**NTSR1 Neurotensin receptor type 1, Homo sapiens [P30989]**

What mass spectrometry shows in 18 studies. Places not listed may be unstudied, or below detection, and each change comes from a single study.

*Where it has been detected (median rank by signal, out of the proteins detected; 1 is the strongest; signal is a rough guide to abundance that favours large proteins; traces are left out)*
- SNU-C5 cells (Homo sapiens with Escherichia coli) [rank 4200 of 9100 (1 study)]
- Huh7 cells [rank 3800 of 7200 (1 study)]
- SNU-C5 cells [rank 4100 of 8000 (1 study)]
- AsPC-1 cells [rank 4300 of 6700 (1 study)]
- PSN1 cells [rank 5000 of 8900 (1 study)]
- HCT116 cells [rank 4900 of 8300 (5 studies, 2100 to 6600)]

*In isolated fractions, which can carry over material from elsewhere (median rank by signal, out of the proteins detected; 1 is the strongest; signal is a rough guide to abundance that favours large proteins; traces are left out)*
- MIA PaCa-2 cells, cell surface [rank 160 of 1300 (1 study)]
- PANC-1 cells, cell surface [rank 240 of 1400 (1 study)]
- HCT116 cells, membranes [rank 910 of 3800 (1 study)]

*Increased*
- human HCT116 colorectal cancer cells | CSC-enriched spheroids in serum-free 3D culture vs adherent parental cells in serum-containing medium | 1.7x (n=3)
- human HT29 colorectal cancer cells | PHD2 and GSTP1 double knockout vs control | 1.9x (n=3)
- human IMR90 lung fibroblasts | replicative senescence vs proliferative cells | 1.7x (n=4)
- human IMR90 lung fibroblasts | replicative senescence vs proliferative | 2.2x (n=4)
- human IMR90 lung fibroblasts | replicative senescence vs proliferative, both treated with 8 uM Bortezomib for 4 h | 1.8x (n=4)

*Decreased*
- human HCT116 cells with auxin-inducible degron-tagged UPF1 | auxin-induced UPF1 depletion (24 h) vs DMSO | 1.5x (n=4)
- human PANC-1 pancreatic cancer cells | RMC-7977 (168 h) vs DMSO | 1.7x (n=3)
- human PaTu-8902 pancreatic cancer cells | 5 uM brequinar (24 h) vs DMSO | 1.8x (n=3)
- human PSN1 pancreatic cancer cells | JNJ-64619178 plus indisulam (96 h) vs DMSO | 2.4x (n=8)

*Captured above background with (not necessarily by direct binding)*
- streptavidin pull-downs of surface proximity-biotinylated proteins from human BLM melanoma cells | anti-PD-L1 proximity biotinylation pull-down vs IgG1 isotype control | 4.5x (n=3)

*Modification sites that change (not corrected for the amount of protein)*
- S401 and/or S404 phosphorylation (P30989): human pancreatic ductal adenocarcinoma cells | copanlisib plus subasumstat (24 h) vs vehicle control (24 h) | 1.9x higher (n=3)
- S403 phosphorylation (P30989): human HCT116 cells | Salmonella infection for 2 h vs 30 min | 1.7x lower (n=3)
- S404 phosphorylation (P30989): human HCT116 cells | Salmonella infection for 2 h vs 30 min | 1.5x lower (n=3)